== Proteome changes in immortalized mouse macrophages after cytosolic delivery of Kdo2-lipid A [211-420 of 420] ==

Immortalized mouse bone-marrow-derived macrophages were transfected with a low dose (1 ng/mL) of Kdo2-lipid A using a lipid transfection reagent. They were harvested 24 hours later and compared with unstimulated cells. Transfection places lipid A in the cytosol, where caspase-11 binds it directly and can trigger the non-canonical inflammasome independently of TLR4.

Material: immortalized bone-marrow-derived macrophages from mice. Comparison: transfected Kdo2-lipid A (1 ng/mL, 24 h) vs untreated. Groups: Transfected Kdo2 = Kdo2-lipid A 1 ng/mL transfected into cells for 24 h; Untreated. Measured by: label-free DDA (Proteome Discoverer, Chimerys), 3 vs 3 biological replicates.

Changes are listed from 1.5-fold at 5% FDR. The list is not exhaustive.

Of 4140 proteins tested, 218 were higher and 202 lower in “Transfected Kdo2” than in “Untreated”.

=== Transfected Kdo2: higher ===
Protein dpy-30 homolog (Dpy30): 2.1×, q=0.01; Glutathione reductase, mitochondrial (Gsr): 2.1×, q=0.0005; Heme oxygenase 1 (Hmox1): 2.1×, q=0.0001; RILP-like protein 2 (Rilpl2): 2.1×, q=0.04; Mediator of RNA polymerase II transcription subunit 24 (Med24): 2.1×, q=0.006; Enhancer of mRNA-decapping protein 3 (Edc3): 2.1×, q=0.04; Protein disulfide isomerase Creld2 (Creld2): 2.1×, q=0.002; Branched-chain-amino-acid aminotransferase, cytosolic (Bcat1): 2.1×, q=0.002; Ubiquitin-like domain-containing CTD phosphatase 1 (Ublcp1): 2.1×, q=0.01; 5'-3' exonuclease PLD3 (Pld3): 2×, q=0.01; Costars family protein ABRACL (Abracl): 2×, q=0.002; E3 ubiquitin-protein ligase HECTD1 (Hectd1): 2×, q=0.03.
ERO1-like protein alpha (Ero1a): 2×, q=6e-05; Sequestosome-1 (Sqstm1): 2×, q=0.0002; Ubiquitin/ISG15-conjugating enzyme E2 L6 (Ube2l6): 2×, q=0.01; Fatty acid-binding protein, adipocyte (Fabp4): 2×, q=0.004; Protein-glutamine gamma-glutamyltransferase 2 (Tgm2): 2×, q=0.02; Peroxiredoxin-5, mitochondrial (Prdx5): 2×, q=0.0008; Lymphocyte cytosolic protein 2 (Lcp2): 2×, q=0.0001; Interferon-activable protein 211 (Ifi211): 2×, q=0.0002; Heterogeneous nuclear ribonucleoprotein D-like (Hnrnpdl): 2×, q=0.008; Proteasome subunit beta type-9 (Psmb9): 2×, q=0.007; DnaJ homolog subfamily C member 2 (Dnajc2): 2×, q=0.008; Galectin-3-binding protein (Lgals3bp): 2×, q=0.002.
Nuclear autoantigen Sp-100 (Sp100): 1.9×, q=0.0008; GTPase KRas (Kras): 1.9×, q=0.03; Osteopontin (Spp1): 1.9×, q=0.001; Non-POU domain-containing octamer-binding protein (Nono): 1.9×, q=0.004; Proline-serine-threonine phosphatase-interacting protein 1 (Pstpip1): 1.9×, q=0.001; Antiviral innate immune response receptor RIG-I (Rigi): 1.9×, q=0.0001; BTB/POZ domain-containing protein KCTD12 (Kctd12): 1.9×, q=0.002; Adenylate kinase 4, mitochondrial (Ak4): 1.9×, q=0.005; Serine/threonine-protein kinase TBK1 (Tbk1): 1.9×, q=0.02; Signal transducer and activator of transcription 1 (Stat1): 1.9×, q=0.001; Flotillin-1 (Flot1): 1.9×, q=0.002; Transcription factor JunB (Junb): 1.9×, q=0.02.
NADPH oxidase 2 (Cybb): 1.9×, q=0.02; Glutamate--cysteine ligase regulatory subunit (Gclm): 1.9×, q=0.002; Kinesin-1 heavy chain (Kif5b): 1.9×, q=0.0004; Rab11 family-interacting protein 1 (Rab11fip1): 1.8×, q=0.04; Ras-related protein Rab-8B (Rab8b): 1.8×, q=0.006; Pseudouridylate synthase 1 homolog (Pus1): 1.8×, q=0.05; Lamina-associated polypeptide 2, isoforms alpha/zeta (Tmpo): 1.8×, q=0.01; von Willebrand factor A domain-containing protein 8 (Vwa8): 1.8×, q=0.008; Zinc finger CCCH domain-containing protein 11A (Zc3h11a): 1.8×, q=0.02; Arf-GAP with Rho-GAP domain, ANK repeat and PH domain-containing protein 1 (Arap1): 1.8×, q=0.001; Thymosin beta-10 (Tmsb10): 1.8×, q=0.0001; Ras-related C3 botulinum toxin substrate 2 (Rac2): 1.8×, q=0.01.
Macrophage-expressed gene 1 protein (Mpeg1): 1.8×, q=0.04; Tyrosine-protein kinase HCK (Hck): 1.8×, q=0.05; Macrophage scavenger receptor types I and II (Msr1): 1.8×, q=0.005; Transcription and mRNA export factor ENY2 (Eny2): 1.8×, q=0.04; Ubiquilin-1 (Ubqln1): 1.8×, q=0.04; Ribosome-binding protein 1 (Rrbp1): 1.8×, q=0.008; Phosphatidylinositol 4-kinase type 2-alpha (Pi4k2a): 1.8×, q=0.0008; Immunity-related GTPase family M protein 1 (Irgm1): 1.7×, q=0.02; Double-stranded RNA-specific adenosine deaminase (Adar): 1.7×, q=0.05; AP-2 complex subunit mu (Ap2m1): 1.7×, q=0.0006; Serine/threonine-protein kinase 3 (Stk3): 1.7×, q=0.03; IST1 homolog (Ist1): 1.7×, q=0.02.
Surfeit locus protein 6 (Surf6): 1.7×, q=0.004; Small ribosomal subunit protein uS12 (Rps23): 1.7×, q=0.02; UTP--glucose-1-phosphate uridylyltransferase (Ugp2): 1.7×, q=0.001; Argininosuccinate synthase (Ass1): 1.7×, q=0.0002; Src kinase-associated phosphoprotein 2 (Skap2): 1.7×, q=0.002; SH3 and PX domain-containing protein 2B (Sh3pxd2b): 1.6×, q=0.03; E3 ubiquitin-protein ligase BRE1A (Rnf20): 1.6×, q=0.03; LIM and SH3 domain protein 1 (Lasp1): 1.6×, q=0.0001; Negative elongation factor A (Nelfa): 1.6×, q=0.02; Fructose-2,6-bisphosphatase TIGAR (Tigar): 1.6×, q=0.02; Pleckstrin (Plek): 1.6×, q=0.0002; Cytosolic acyl coenzyme A thioester hydrolase (Acot7): 1.6×, q=0.007.
NEDD8-conjugating enzyme Ubc12 (Ube2m): 1.6×, q=0.007; RNA-binding protein 26 (Rbm26): 1.6×, q=0.008; MAP kinase-activated protein kinase 2 (Mapkapk2): 1.6×, q=0.003; F-BAR domain only protein 2 (Fcho2): 1.6×, q=0.05; Thioredoxin reductase 1, cytoplasmic (Txnrd1): 1.6×, q=0.0002; Interferon-induced 35 kDa protein homolog (Ifi35): 1.6×, q=0.02; Elongation factor 1-alpha 1 (Eef1a1): 1.6×, q=6e-05; Large ribosomal subunit protein eL22 (Rpl22): 1.6×, q=0.0008; Transformer-2 protein homolog alpha (Tra2a): 1.6×, q=0.03; Ran-specific GTPase-activating protein (Ranbp1): 1.6×, q=0.0001; Syntenin-1 (Sdcbp): 1.6×, q=0.007; RNA transcription, translation and transport factor protein (RTRAF): 1.6×, q=0.004.
Peroxiredoxin-1 (Prdx1): 1.6×, q=0.0002; Small nuclear ribonucleoprotein G (Snrpg): 1.6×, q=0.03; Cartilage-associated protein (Crtap): 1.6×, q=0.004; Caprin-1 (Caprin1): 1.6×, q=0.0004; EF-hand domain-containing protein D2 (Efhd2): 1.6×, q=0.01; FYN-binding protein 1 (Fyb1): 1.6×, q=0.0002; Filamin-B (Flnb): 1.6×, q=0.0008; Adhesion G protein-coupled receptor E1 (Adgre1): 1.6×, q=0.02; Interferon-induced protein with tetratricopeptide repeats 3 (Ifit3): 1.6×, q=0.004; Interferon-induced transmembrane protein 3 (Ifitm3): 1.6×, q=0.04; Ubiquitin-conjugating enzyme E2 D3 (Ube2d3): 1.6×, q=0.02; Apoptosis regulator BAX (Bax): 1.6×, q=0.02.
Protein phosphatase 1 regulatory subunit 21 (Ppp1r21): 1.6×, q=0.02; Tight junction protein 2 (Tjp2): 1.6×, q=0.04; V-type proton ATPase subunit D (Atp6v1d): 1.6×, q=0.02; Proteasome assembly chaperone 1 (Psmg1): 1.6×, q=0.009; Small ribosomal subunit protein uS7 (Rps5): 1.6×, q=0.002; Thioredoxin domain-containing protein 17 (Txndc17): 1.6×, q=0.01; Large ribosomal subunit protein uL2 (Rpl8): 1.6×, q=0.007; Dephospho-CoA kinase domain-containing protein (Dcakd): 1.6×, q=0.04; 1,4-alpha-glucan-branching enzyme (Gbe1): 1.5×, q=0.02; Unconventional myosin-Ie (Myo1e): 1.5×, q=0.002; AMP deaminase 3 (Ampd3): 1.5×, q=0.04; Tubulin-folding cofactor B (Tbcb): 1.5×, q=0.02.
Programmed cell death protein 6 (Pdcd6): 1.5×, q=0.01; Lipoprotein lipase (Lpl): 1.5×, q=0.02; Ezrin (Ezr): 1.5×, q=0.02; Coatomer subunit delta (Arcn1): 1.5×, q=0.0008; Large ribosomal subunit protein uL16 (Rpl10): 1.5×, q=0.0004; Ras-related protein Rap-2b (Rap2b): 1.5×, q=0.01; Hematopoietic lineage cell-specific protein (Hcls1): 1.5×, q=0.0005; Testin (Tes): 1.5×, q=0.02; Neutrophil cytosol factor 4 (Ncf4): 1.5×, q=0.003; RasGAP-activating-like protein 1 (Rasal1): 1.5×, q=0.04; Coronin-1B (Coro1b): 1.5×, q=0.03; SH3 domain-binding glutamic acid-rich-like protein 3 (Sh3bgrl3): 1.5×, q=0.0008.
Glucose-6-phosphate 1-dehydrogenase X (G6pdx): 1.5×, q=0.0008; Zyxin (Zyx): 1.5×, q=0.008.

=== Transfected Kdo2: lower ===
Deoxyribonuclease-2-alpha (Dnase2): 2.1×, q=0.01; Coiled-coil domain-containing protein 86 (Ccdc86): 2.1×, q=0.008; ADP-ribosylation factor-binding protein GGA2 (Gga2): 2.1×, q=0.04; FERM domain-containing protein 8 (Frmd8): 2.1×, q=0.05; U2 small nuclear ribonucleoprotein B'' (Snrpb2): 2×, q=0.02; Kinesin-like protein KIFC1 (Kifc1): 2×, q=0.0008; Heat shock factor-binding protein 1 (Hsbp1): 2×, q=0.04; Biorientation of chromosomes in cell division protein 1-like 1 (Bod1l): 2×, q=0.04; Sperm-associated antigen 7 (Spag7): 2×, q=0.05; Small ribosomal subunit protein mS27 (Mrps27): 2×, q=0.02; Isoamyl acetate-hydrolyzing esterase 1 homolog (Iah1): 1.9×, q=0.04; Tripartite motif-containing protein 30A (Trim30a): 1.9×, q=0.03; Thioredoxin, mitochondrial (Txn2): 1.9×, q=0.04; Macrophage mannose receptor 1 (Mrc1): 1.9×, q=0.0004.
Histone H3.3C (H3-5): 1.9×, q=0.002; Transmembrane 9 superfamily member 2 (Tm9sf2): 1.9×, q=0.003; CCAAT/enhancer-binding protein zeta (Cebpz): 1.9×, q=0.02; Splicing factor 3A subunit 1 (Sf3a1): 1.9×, q=0.0003; Arylsulfatase B (Arsb): 1.9×, q=0.01; NADH dehydrogenase [ubiquinone] iron-sulfur protein 2, mitochondrial (Ndufs2): 1.9×, q=0.03; Periodic tryptophan protein 2 homolog (Pwp2): 1.9×, q=0.02; Raftlin (Rftn1): 1.8×, q=0.02; Isoaspartyl peptidase/L-asparaginase (Asrgl1): 1.8×, q=0.02; Putative adenosylhomocysteinase 3 (Ahcyl2): 1.8×, q=0.05; Abscission/NoCut checkpoint regulator (Zfyve19): 1.8×, q=0.02; Large ribosomal subunit protein uL11m (Mrpl11): 1.8×, q=0.03; DNA polymerase delta subunit 2 (Pold2): 1.8×, q=0.04; MICOS complex subunit Mic60 (Immt): 1.8×, q=0.01.
3-ketoacyl-CoA thiolase, mitochondrial (Acaa2): 1.8×, q=0.01; ADP-ribosylhydrolase ARH3 (Adprs): 1.8×, q=0.05; Quinone oxidoreductase (Cryz): 1.8×, q=0.009; Cytosolic purine 5'-nucleotidase (Nt5c2): 1.8×, q=0.05; BLOC-2 complex member HPS5 (Hps5): 1.7×, q=0.04; Histone H4 (H4c1): 1.7×, q=0.0003; Cleavage and polyadenylation specificity factor subunit 5 (Nudt21): 1.7×, q=0.003; mRNA-capping enzyme (Rngtt): 1.7×, q=0.03; RNA polymerase II subunit A C-terminal domain phosphatase (Ctdp1): 1.7×, q=0.007; Lymphocyte-specific protein 1 (Lsp1): 1.7×, q=0.0004; Nucleoporin Nup43 (Nup43): 1.7×, q=0.03; Elongation factor Ts, mitochondrial (Tsfm): 1.7×, q=0.04; Sodium- and chloride-dependent taurine transporter (Slc6a6): 1.7×, q=0.04; Splicing factor U2AF 65 kDa subunit (U2af2): 1.7×, q=0.007.
Vesicle-associated membrane protein 3 (Vamp3): 1.7×, q=0.03; Beta-mannosidase (Manba): 1.7×, q=0.05; Catechol O-methyltransferase (Comt): 1.7×, q=0.02; Nuclear valosin-containing protein-like (Nvl): 1.7×, q=0.01; Lipoamide acyltransferase component of branched-chain alpha-keto acid dehydrogenase complex, mitochondrial (Dbt): 1.7×, q=0.05; CGG triplet repeat-binding protein 1 (Cggbp1): 1.7×, q=0.05; Lamin-B2 (Lmnb2): 1.7×, q=0.004; Histone-lysine N-methyltransferase SETD2 (Setd2): 1.7×, q=0.04; Isoleucine--tRNA ligase, mitochondrial (Iars2): 1.7×, q=0.01; U3 small nucleolar RNA-associated protein NOL7 (Nol7): 1.7×, q=0.04; Ribonucleoside-diphosphate reductase large subunit (Rrm1): 1.6×, q=0.0002; Sorting nexin-30 (Snx30): 1.6×, q=0.02; Ubiquitin domain-containing protein UBFD1 (Ubfd1): 1.6×, q=0.02; Nonsense-mediated mRNA decay factor SMG8 (Smg8): 1.6×, q=0.03.
N-acetylgalactosamine kinase (Galk2): 1.6×, q=0.02; CD166 antigen (Alcam): 1.6×, q=0.009; 14 kDa phosphohistidine phosphatase (Phpt1): 1.6×, q=0.04; Trifunctional enzyme subunit beta, mitochondrial (Hadhb): 1.6×, q=0.007; Prostaglandin E synthase 2 (Ptges2): 1.6×, q=0.03; Peptidyl-prolyl cis-trans isomerase H (Ppih): 1.6×, q=0.05; Sorting nexin-9 (Snx9): 1.6×, q=0.007; Reticulon-4 (Rtn4): 1.6×, q=0.008; Hippocalcin-like protein 1 (Hpcal1): 1.6×, q=0.03; Peptidyl-prolyl cis-trans isomerase E (Ppie): 1.6×, q=0.04; CWF19-like protein 1 (Cwf19l1): 1.6×, q=0.03; Putative helicase MOV-10 (Mov10): 1.6×, q=0.008; Ras and Rab interactor 2 (Rin2): 1.6×, q=0.02; Replication factor C subunit 2 (Rfc2): 1.6×, q=0.03.
Plasma membrane calcium-transporting ATPase 1 (Atp2b1): 1.6×, q=0.006; Core-binding factor subunit beta (Cbfb): 1.6×, q=0.004; Glutamate--cysteine ligase catalytic subunit (Gclc): 1.6×, q=0.04; Spectrin alpha chain, non-erythrocytic 1 (Sptan1): 1.5×, q=0.003; Glucosamine-6-phosphate deaminase 1 (Gnpda1): 1.5×, q=0.002; Plexin-B2 (Plxnb2): 1.5×, q=0.04; Spartin (Spart): 1.5×, q=0.05; Pachytene checkpoint protein 2 homolog (Trip13): 1.5×, q=0.01; Citramalyl-CoA lyase, mitochondrial (Clybl): 1.5×, q=0.04; Phosphatidylinositol 5-phosphate 4-kinase type-2 alpha (Pip4k2a): 1.5×, q=0.04; Nuclear pore complex protein Nup85 (Nup85): 1.5×, q=0.05; Heterogeneous nuclear ribonucleoprotein A0 (Hnrnpa0): 1.5×, q=0.002; ATP-dependent 6-phosphofructokinase, muscle type (Pfkm): 1.5×, q=0.01; Endophilin-A2 (Sh3gl1): 1.5×, q=0.002.
Apoptosis-associated speck-like protein containing a CARD (Pycard): 1.5×, q=0.02; Oxidation resistance protein 1 (Oxr1): 1.5×, q=0.04; Vacuolar protein sorting-associated protein 52 homolog (Vps52): 1.5×, q=0.03; Activated RNA polymerase II transcriptional coactivator p15 (Sub1): 1.5×, q=0.002.